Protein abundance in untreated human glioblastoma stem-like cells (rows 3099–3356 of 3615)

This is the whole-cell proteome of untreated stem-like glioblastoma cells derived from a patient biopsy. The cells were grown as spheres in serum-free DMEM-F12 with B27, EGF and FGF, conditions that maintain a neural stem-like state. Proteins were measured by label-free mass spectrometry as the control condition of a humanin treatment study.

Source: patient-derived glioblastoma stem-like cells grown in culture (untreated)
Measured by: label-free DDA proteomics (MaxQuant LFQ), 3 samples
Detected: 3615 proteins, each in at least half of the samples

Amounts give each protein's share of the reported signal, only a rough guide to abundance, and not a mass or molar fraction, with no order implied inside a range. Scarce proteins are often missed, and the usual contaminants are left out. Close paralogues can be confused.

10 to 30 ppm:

| gene | accession | protein |
| --- | --- | --- |
| AAGAB | Q6PD74 | Alpha- and gamma-adaptin-binding protein p34 |
| ADAM9 | Q13443 | Disintegrin and metalloproteinase domain-containing protein 9 |
| AFDN | P55196 | Afadin |
| AFG2A | Q8NB90 | ATPase family gene 2 protein homolog A |
| AGO1/AGO2/AGO3/… | Q9UL18 | Protein argonaute-1 |
| AGRN | O00468 | Agrin |
| AHCTF1 | Q8WYP5 | Protein ELYS |
| AKAP8 | O43823 | A-kinase anchor protein 8 |
| AKAP8L | Q9ULX6 | A-kinase anchor protein 8-like |
| AKAP9 | Q99996 | A-kinase anchor protein 9 |
| ALKBH2 | Q6NS38 | DNA oxidative demethylase ALKBH2 |
| ALKBH5 | Q6P6C2 | RNA demethylase ALKBH5 |
| ANAPC4 | Q9UJX5 | Anaphase-promoting complex subunit 4 |
| ANKLE2 | Q86XL3 | Ankyrin repeat and LEM domain-containing protein 2 |
| ANKRD13D | Q6ZTN6 | Ankyrin repeat domain-containing protein 13D |
| ANKRD54 | Q6NXT1 | Ankyrin repeat domain-containing protein 54 |
| APOL2 | Q9BQE5 | Apolipoprotein L2 |
| ARFGAP3 | Q9NP61 | ADP-ribosylation factor GTPase-activating protein 3 |
| ARFGEF2 | Q9Y6D5 | Brefeldin A-inhibited guanine nucleotide-exchange protein 2 |
| ARFIP2 | P53365 | Arfaptin-2 |
| ARHGEF16 | Q5VV41 | Rho guanine nucleotide exchange factor 16 |
| ARSA | P15289 | Arylsulfatase A |
| ASCC3 | Q8N3C0 | Activating signal cointegrator 1 complex subunit 3 |
| ASRGL1 | Q7L266 | Isoaspartyl peptidase/L-asparaginase |
| BAG4 | O95429 | BAG family molecular chaperone regulator 4 |
| BCS1L | Q9Y276 | Mitochondrial chaperone BCS1 |
| BMI1 | P35226 | Polycomb complex protein BMI-1 |
| BOD1L1 | Q8NFC6 | Biorientation of chromosomes in cell division protein 1-like 1 |
| BPTF | Q12830 | Nucleosome-remodeling factor subunit BPTF |
| BRAT1 | Q6PJG6 | Integrator complex assembly factor BRAT1 |
| C19orf25 | Q9UFG5 | UPF0449 protein C19orf25 |
| C1orf122 | Q6ZSJ8 | Uncharacterized protein C1orf122 |
| CADM2 | Q8N3J6 | Cell adhesion molecule 2 |
| CCDC88A | Q3V6T2 | Girdin |
| CENPF | P49454 | Centromere protein F |
| CETN3 | O15182 | Centrin-3 |
| CHMP1B | Q7LBR1 | Charged multivesicular body protein 1b |
| CIP2A | Q8TCG1 | Protein CIP2A |
| CLINT1 | Q14677 | Clathrin interactor 1 |
| CLIP2 | Q9UDT6 | CAP-Gly domain-containing linker protein 2 |
| CNOT11 | Q9UKZ1 | CCR4-NOT transcription complex subunit 11 |
| CNOT3 | O75175 | CCR4-NOT transcription complex subunit 3 |
| COL6A1 | P12109 | Collagen alpha-1(VI) chain |
| COMMD2 | Q86X83 | COMM domain-containing protein 2 |
| COMMD4 | Q9H0A8 | COMM domain-containing protein 4 |
| COMMD8 | Q9NX08 | COMM domain-containing protein 8 |
| CPVL | Q9H3G5 | Probable serine carboxypeptidase CPVL |
| CRNKL1 | Q9BZJ0 | Crooked neck-like protein 1 |
| CUL2 | Q13617 | Cullin-2 |
| CXADR | P78310 | Coxsackievirus and adenovirus receptor |
| CXorf38 | Q8TB03 | Uncharacterized protein CXorf38 |
| CYRIA | Q9H0Q0 | CYFIP-related Rac1 interactor A |
| DAXX | Q9UER7 | Death domain-associated protein 6 |
| DBT | P11182 | Lipoamide acyltransferase component of branched-chain alpha-keto acid dehydrogenase complex, mitochondrial |
| DCUN1D5 | Q9BTE7 | DCN1-like protein 5 |
| DDX28 | Q9NUL7 | Probable ATP-dependent RNA helicase DDX28 |
| DDX41 | Q9UJV9 | Probable ATP-dependent RNA helicase DDX41 |
| DDX50 | Q9BQ39 | ATP-dependent RNA helicase DDX50 |
| DDX51 | Q8N8A6 | ATP-dependent RNA helicase DDX51 |
| DHX57 | Q6P158 | Putative ATP-dependent RNA helicase DHX57 |
| DIAPH3 | Q9NSV4 | Protein diaphanous homolog 3 |
| DLGAP5 | Q15398 | Disks large-associated protein 5 |
| DMTN | Q08495 | Dematin |
| DNAJB4 | Q9UDY4 | DnaJ homolog subfamily B member 4 |
| DPP9 | Q86TI2 | Dipeptidyl peptidase 9 |
| DRG2 | P55039 | Developmentally-regulated GTP-binding protein 2 |
| DTNB | E9PEY4 | Dystrobrevin |
| DUS3L | Q96G46 | tRNA-dihydrouridine(47) synthase [NAD(P)(+)]-like |
| EARS2 | Q5JPH6 | Nondiscriminating glutamyl-tRNA synthetase EARS2, mitochondrial |
| EHMT2 | Q96KQ7 | Histone-lysine N-methyltransferase EHMT2 |
| EIF4G3 | O43432 | Eukaryotic translation initiation factor 4 gamma 3 |
| ELMOD2 | Q8IZ81 | ELMO domain-containing protein 2 |
| ENPP1 | P22413 | Ectonucleotide pyrophosphatase/phosphodiesterase family member 1 |
| EXD2 | Q9NVH0 | Exonuclease 3'-5' domain-containing protein 2 |
| EXOC2 | Q96KP1 | Exocyst complex component 2 |
| EXOC7 | Q9UPT5 | Exocyst complex component 7 |
| EZH2 | Q15910 | Histone-lysine N-methyltransferase EZH2 |
| FAM177A1 | Q8N128 | Protein FAM177A1 |
| FAR1 | Q8WVX9 | Fatty acyl-CoA reductase 1 |
| FARP1 | Q9Y4F1 | FERM, ARHGEF and pleckstrin domain-containing protein 1 |
| FDX1 | P10109 | Adrenodoxin, mitochondrial |
| FGF12 | P61328 | Fibroblast growth factor 12 |
| FLII | Q13045 | Protein flightless-1 homolog |
| FOXK2 | Q01167 | Forkhead box protein K2 |
| GALE | Q14376 | UDP-glucose 4-epimerase |
| GAS7 | O60861 | Growth arrest-specific protein 7 |
| GCC2 | Q8IWJ2 | GRIP and coiled-coil domain-containing protein 2 |
| GCDH | Q92947 | Glutaryl-CoA dehydrogenase, mitochondrial |
| GEMIN4 | P57678 | Gem-associated protein 4 |
| GET4 | Q7L5D6 | Golgi to ER traffic protein 4 homolog |
| GHITM | Q9H3K2 | Growth hormone-inducible transmembrane protein |
| GMPPB | Q9Y5P6 | Mannose-1-phosphate guanylyltransferase catalytic subunit beta |
| GMPR2 | Q9P2T1 | GMP reductase 2 |
| GNA13 | Q14344 | Guanine nucleotide-binding protein subunit alpha-13 |
| GNAI3 | P08754 | Guanine nucleotide-binding protein G(i) subunit alpha-3 |
| GOLGA3 | Q08378 | Golgin subfamily A member 3 |
| GOLGB1 | Q14789 | Golgin subfamily B member 1 |
| GOSR2 | O14653 | Golgi SNAP receptor complex member 2 |
| GPATCH4 | Q5T3I0 | G patch domain-containing protein 4 |
| GPSM1 | Q86YR5 | G-protein-signaling modulator 1 |
| HMGCL | P35914 | Hydroxymethylglutaryl-CoA lyase, mitochondrial |
| HMGXB4 | Q9UGU5 | HMG domain-containing protein 4 |
| HS1BP3 | Q53T59 | HCLS1-binding protein 3 |
| IKBKB | O14920 | Inhibitor of nuclear factor kappa-B kinase subunit beta |
| INPPL1 | O15357 | Phosphatidylinositol 3,4,5-trisphosphate 5-phosphatase 2 |
| INTS14 | Q96SY0 | Integrator complex subunit 14 |
| INTS5 | Q6P9B9 | Integrator complex subunit 5 |
| IRF2BP1 | Q8IU81 | Interferon regulatory factor 2-binding protein 1 |
| ISY1 | Q9ULR0 | Pre-mRNA-splicing factor ISY1 homolog |
| ITSN1 | Q15811 | Intersectin-1 |
| KAT7 | O95251 | Histone acetyltransferase KAT7 |
| KIF20A | O95235 | Kinesin-like protein KIF20A |
| KIFC1 | Q9BW19 | Kinesin-like protein KIFC1 |
| KLC2 | Q9H0B6 | Kinesin light chain 2 |
| L2HGDH | Q9H9P8 | L-2-hydroxyglutarate dehydrogenase, mitochondrial |
| LARS2 | Q15031 | Leucine--tRNA ligase, mitochondrial |
| LNPK | Q9C0E8 | Endoplasmic reticulum junction formation protein lunapark |
| LRRC57 | Q8N9N7 | Leucine-rich repeat-containing protein 57 |
| MACF1 | Q9UPN3 | Microtubule-actin cross-linking factor 1, isoforms 1/2/3/4/5 |
| MARS2 | Q96GW9 | Methionine--tRNA ligase, mitochondrial |
| MBLAC2 | Q68D91 | Acyl-coenzyme A thioesterase MBLAC2 |
| MECP2 | P51608 | Methyl-CpG-binding protein 2 |
| MIA2 | Q96PC5 | Melanoma inhibitory activity protein 2 |
| MICAL3 | Q7RTP6 | [F-actin]-monooxygenase MICAL3 |
| MINPP1 | Q9UNW1 | Multiple inositol polyphosphate phosphatase 1 |
| MIS18A | Q9NYP9 | Protein Mis18-alpha |
| MLH1 | P40692 | DNA mismatch repair protein Mlh1 |
| MLLT1 | Q03111 | Protein ENL |
| MMTAG2 | Q9BU76 | Multiple myeloma tumor-associated protein 2 |
| MON2 | Q7Z3U7 | Protein MON2 homolog |
| MPG | P29372 | DNA-3-methyladenine glycosylase |
| MRPL20 | Q9BYC9 | Large ribosomal subunit protein bL20m |
| MRPS17 | Q9Y2R5 | Small ribosomal subunit protein uS17m |
| MRPS24 | Q96EL2 | Small ribosomal subunit protein uS3m |
| MTFR1L | Q9H019 | Mitochondrial fission regulator 1-like |
| MTSS2 | Q765P7 | Protein MTSS 2 |
| MTTP | P55157 | Microsomal triglyceride transfer protein large subunit |
| MTX3 | Q5HYI7 | Metaxin-3 |
| NAGA | P17050 | Alpha-N-acetylgalactosaminidase |
| NCBP3 | Q53F19 | Nuclear cap-binding protein subunit 3 |
| NDUFA7 | O95182 | NADH dehydrogenase [ubiquinone] 1 alpha subcomplex subunit 7 |
| NDUFAF6 | Q330K2 | NADH dehydrogenase (ubiquinone) complex I, assembly factor 6 |
| NEDD4L | Q96PU5 | E3 ubiquitin-protein ligase NEDD4-like |
| NEK6/NEK7 | Q9HC98 | Serine/threonine-protein kinase Nek6 |
| NEU1 | Q99519 | Sialidase-1 |
| NFYB | P25208 | Nuclear transcription factor Y subunit beta |
| NGDN | Q8NEJ9 | Neuroguidin |
| NOL11 | Q9H8H0 | Nucleolar protein 11 |
| NOM1 | Q5C9Z4 | Nucleolar MIF4G domain-containing protein 1 |
| NSMCE1 | Q8WV22 | Non-structural maintenance of chromosomes element 1 homolog |
| NSRP1 | Q9H0G5 | Nuclear speckle splicing regulatory protein 1 |
| NT5DC1 | Q5TFE4 | 5'-nucleotidase domain-containing protein 1 |
| NUP188 | Q5SRE5 | Nucleoporin NUP188 |
| NXT1/NXT2 | Q9UKK6 | NTF2-related export protein 1 |
| ORC2 | Q13416 | Origin recognition complex subunit 2 |
| OSTF1 | Q92882 | Osteoclast-stimulating factor 1 |
| OXSM | Q9NWU1 | 3-oxoacyl-[acyl-carrier-protein] synthase, mitochondrial |
| PACSIN3 | Q9UKS6 | Protein kinase C and casein kinase substrate in neurons protein 3 |
| PAG1 | Q9NWQ8 | Phosphoprotein associated with glycosphingolipid-enriched microdomains 1 |
| PAPSS2 | O95340 | Bifunctional 3'-phosphoadenosine 5'-phosphosulfate synthase 2 |
| PARP2 | Q9UGN5 | Poly [ADP-ribose] polymerase 2 |
| PAXX | Q9BUH6 | Protein PAXX |
| PBDC1 | Q9BVG4 | Protein PBDC1 |
| PC | P11498 | Pyruvate carboxylase, mitochondrial |
| PCCB | P05166 | Propionyl-CoA carboxylase beta chain, mitochondrial |
| PCYT2 | Q99447 | Ethanolamine-phosphate cytidylyltransferase |
| PDP1 | Q9P0J1 | [Pyruvate dehydrogenase [acetyl-transferring]]-phosphatase 1, mitochondrial |
| PDXP | Q96GD0 | Chronophin |
| PEX14 | O75381 | Peroxisomal membrane protein PEX14 |
| PIP4K2C | Q8TBX8 | Phosphatidylinositol 5-phosphate 4-kinase type-2 gamma |
| POGLUT1 | Q8NBL1 | Protein O-glucosyltransferase 1 |
| POLR1B | Q9H9Y6 | DNA-directed RNA polymerase I subunit RPA2 |
| POLR2G | P62487 | DNA-directed RNA polymerase II subunit RPB7 |
| POLRMT | O00411 | DNA-directed RNA polymerase, mitochondrial |
| PPP1R14C | Q8TAE6 | Protein phosphatase 1 regulatory subunit 14C |
| PPP4R1 | Q8TF05 | Serine/threonine-protein phosphatase 4 regulatory subunit 1 |
| PPWD1 | Q96BP3 | Peptidylprolyl isomerase domain and WD repeat-containing protein 1 |
| PTPN12 | Q05209 | Tyrosine-protein phosphatase non-receptor type 12 |
| RAB35 | Q15286 | Ras-related protein Rab-35 |
| RAB8A | P61006 | Ras-related protein Rab-8A |
| RAB8B | Q92930 | Ras-related protein Rab-8B |
| RASSF2 | P50749 | Ras association domain-containing protein 2 |
| RBBP5 | Q15291 | Retinoblastoma-binding protein 5 |
| RBFOX1 | A0A286YEU2 | RNA binding protein fox-1 homolog |
| REPIN1 | Q9BWE0 | DNA-binding protein REPIN1 |
| RRAGC/RRAGD | Q9HB90 | Ras-related GTP-binding protein C |
| SACS | Q9NZJ4 | Sacsin |
| SCYL2 | Q6P3W7 | SCY1-like protein 2 |
| SEC24B | O95487 | Protein transport protein Sec24B |
| SENP3 | Q9H4L4 | Sentrin-specific protease 3 |
| SGSH | P51688 | N-sulphoglucosamine sulphohydrolase |
| SHTN1 | A0MZ66 | Shootin-1 |
| SIN3B | O75182 | Paired amphipathic helix protein Sin3b |
| SLC25A12 | O75746 | Electrogenic aspartate/glutamate antiporter SLC25A12, mitochondrial |
| SLC25A18/SLC25A22 | Q9H1K4 | Mitochondrial glutamate carrier 2 |
| SLC27A4 | Q6P1M0 | Long-chain fatty acid transport protein 4 |
| SLC2A13 | Q96QE2 | Proton myo-inositol cotransporter |
| SMARCA2 | P51531 | SWI/SNF-related matrix-associated actin-dependent regulator of chromatin subfamily A member 2 |
| SMARCD2 | Q92925 | SWI/SNF-related matrix-associated actin-dependent regulator of chromatin subfamily D member 2 |
| SNAP23 | O00161 | Synaptosomal-associated protein 23 |
| SNAPIN | O95295 | SNARE-associated protein Snapin |
| SNX27 | Q96L92 | Sorting nexin-27 |
| SPAG7 | O75391 | Sperm-associated antigen 7 |
| SPECC1 | Q5M775 | Cytospin-B |
| SSBP3 | Q9BWW4 | Single-stranded DNA-binding protein 3 |
| STARD3NL | O95772 | STARD3 N-terminal-like protein |
| STBD1 | O95210 | Starch-binding domain-containing protein 1 |
| STK10 | O94804 | Serine/threonine-protein kinase 10 |
| STK24 | Q9Y6E0 | Serine/threonine-protein kinase 24 |
| STXBP3 | O00186 | Syntaxin-binding protein 3 |
| SZRD1 | Q7Z422 | SUZ RNA-binding domain-containing |
| TACC3 | Q9Y6A5 | Transforming acidic coiled-coil-containing protein 3 |
| TAGLN2 | P37802 | Transgelin-2 |
| TBC1D10B | Q4KMP7 | TBC1 domain family member 10B |
| TBC1D5 | Q92609 | TBC1 domain family member 5 |
| TCF12 | Q99081 | Transcription factor 12 |
| TCF25 | Q9BQ70 | Ribosome quality control complex subunit TCF25 |
| THOC7 | Q6I9Y2 | THO complex subunit 7 |
| TIMMDC1 | Q9NPL8 | Complex I assembly factor TIMMDC1, mitochondrial |
| TK1 | P04183 | Thymidine kinase, cytosolic |
| TLE3 | Q04726 | Transducin-like enhancer protein 3 |
| TMEM106B | Q9NUM4 | Transmembrane protein 106B |
| TMEM163 | Q8TC26 | Transmembrane protein 163 |
| TMEM209 | Q96SK2 | Transmembrane protein 209 |
| TMTC3 | Q6ZXV5 | Protein O-mannosyl-transferase TMTC3 |
| TMX2 | Q9Y320 | Thioredoxin-related transmembrane protein 2 |
| TPX2 | Q9ULW0 | Targeting protein for Xklp2 |
| TRIP12 | Q14669 | E3 ubiquitin-protein ligase TRIP12 |
| TRMT1 | Q9NXH9 | tRNA (guanine(26)-N(2))-dimethyltransferase |
| TRNT1 | Q96Q11 | CCA tRNA nucleotidyltransferase 1, mitochondrial |
| TSC22D4 | Q9Y3Q8 | TSC22 domain family protein 4 |
| TSR2 | Q969E8 | Pre-rRNA-processing protein TSR2 homolog |
| TUBGCP2 | Q9BSJ2 | Gamma-tubulin complex component 2 |
| TXLNG | Q9NUQ3 | Gamma-taxilin |
| UBAP2 | Q5T6F2 | Ubiquitin-associated protein 2 |
| UBE2Z | Q9H832 | Ubiquitin-conjugating enzyme E2 Z |
| UBE3C | Q15386 | Ubiquitin-protein ligase E3C |
| UPF3B | Q9BZI7 | Regulator of nonsense transcripts 3B |
| UQCC1 | Q9NVA1 | Ubiquinol-cytochrome c reductase complex assembly factor 1 |
| URB1 | O60287 | Nucleolar pre-ribosomal-associated protein 1 |
| USP48 | Q86UV5 | Ubiquitin carboxyl-terminal hydrolase 48 |
| VIPAS39 | Q9H9C1 | Spermatogenesis-defective protein 39 homolog |
| VPS33A | Q96AX1 | Vacuolar protein sorting-associated protein 33A |
| VPS33B | Q9H267 | Vacuolar protein sorting-associated protein 33B |
| WAC | Q9BTA9 | WW domain-containing adapter protein with coiled-coil |
| WBP2 | Q969T9 | WW domain-binding protein 2 |
| WDR33 | Q9C0J8 | pre-mRNA 3' end processing protein WDR33 |
| WIZ | O95785 | Protein Wiz |
| WLS | Q5T9L3 | Protein wntless homolog |
| WRNIP1 | Q96S55 | ATPase WRNIP1 |
| YRDC | Q86U90 | Threonylcarbamoyl-AMP synthase |
| YTHDC1 | Q96MU7 | YTH domain-containing protein 1 |
| ZBTB11 | O95625 | Zinc finger and BTB domain-containing protein 11 |
| ZC3H11A | O75152 | Zinc finger CCCH domain-containing protein 11A |
| ZEB2 | O60315 | Zinc finger E-box-binding homeobox 2 |
| ZFP91 | Q96JP5 | E3 ubiquitin-protein ligase ZFP91 |
| ZNF428 | Q96B54 | Zinc finger protein 428 |
| ZYG11B | Q9C0D3 | Protein zyg-11 homolog B |